hpaA (Neuraminyllactose-binding hemagglutinin), Helicobacter pylori

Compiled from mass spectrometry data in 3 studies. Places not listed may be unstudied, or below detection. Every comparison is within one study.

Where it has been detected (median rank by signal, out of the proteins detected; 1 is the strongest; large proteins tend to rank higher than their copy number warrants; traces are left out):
  cultured cells  #47 of 1100 (3 studies, 42 to 60)

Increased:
  trypsin shaving vs no trypsin, 20 min, unfixed cells [shaving supernatant of live Helicobacter pylori strain J99 cells]: 2.6× (n=4)
  trypsin shaving vs no trypsin, 30 min, unfixed cells [shaving supernatant of live Helicobacter pylori strain J99 cells]: 2.6× (n=4)
  trypsin shaving vs no trypsin, 10 min, PFA-fixed cells [shaving supernatant of live Helicobacter pylori strain J99 cells]: 2.3× (n=4)
  trypsin shaving vs no trypsin, 30 min, PFA-fixed cells [shaving supernatant of live Helicobacter pylori strain J99 cells]: 4.6× (n=4)